# Drosophila melanogaster gammaSnap1, Gamma-soluble NSF attachment protein

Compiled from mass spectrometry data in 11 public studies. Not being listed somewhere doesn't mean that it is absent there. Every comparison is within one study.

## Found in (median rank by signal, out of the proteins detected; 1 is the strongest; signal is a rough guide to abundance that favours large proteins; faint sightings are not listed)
head | rank 830 of 5300 (3 studies, 600 to 940)
S2R+ cells | rank 1200 of 4200 (1 study)
embryo | rank 890 of 1600 (1 study)
prepupa | rank 2200 of 6900 (1 study)
larva | rank 2700 of 5100 (2 studies, 1900 to 3500)
testis | rank 3400 of 5700 (1 study)

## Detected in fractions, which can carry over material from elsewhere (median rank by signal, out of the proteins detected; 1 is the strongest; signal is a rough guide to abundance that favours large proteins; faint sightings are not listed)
brain, mitochondria | rank 170 of 2000 (1 study)
L2-4 cells, cytoplasm | rank 510 of 3300 (1 study)
L2-4 cells, membranes | rank 730 of 3900 (1 study)

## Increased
P. entomophila infection (6 h) vs uninfected, in dissected guts of adult male Drosophila melanogaster: 1.8× (n=5)
P. entomophila infection (16 h) vs uninfected, in dissected guts of adult male Drosophila melanogaster: 2× (n=5)